## 409165 – Calreticulin in Apis mellifera

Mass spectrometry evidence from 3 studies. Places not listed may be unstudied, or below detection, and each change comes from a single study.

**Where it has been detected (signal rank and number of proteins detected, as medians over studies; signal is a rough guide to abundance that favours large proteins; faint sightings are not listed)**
* sperm: no. 69 of 3400 (1 study)
* venom: no. 46 of 450 (1 study)
* whole body: no. 160 of 1700 (1 study)